PRXIIE-1 Peroxiredoxin-2E-1, chloroplastic, Oryza sativa [Q69TY4]

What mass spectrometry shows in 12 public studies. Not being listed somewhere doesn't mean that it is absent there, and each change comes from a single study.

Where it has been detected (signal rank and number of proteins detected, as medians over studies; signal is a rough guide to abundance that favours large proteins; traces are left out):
cultured cells [rank 220 of 1900 (1 study)]
seed [rank 430 of 6000 (1 study)]
shoot (Oryza sativa with Rhizoctonia solani) [rank 580 of 4300 (1 study)]
shoot [rank 610 of 4300 (1 study)]
leaf [rank 630 of 4500 (8 studies, middle half 450 to 1300)]
seedling [rank 650 of 4200 (1 study)]
anther [rank 450 of 1700 (1 study)]
leaf (Oryza sativa with Schizotetranychus oryzae) [rank 300 of 510 (1 study)]
leaf (Oryza sativa with Magnaporthe oryzae) [rank 650 of 2300 (1 study)]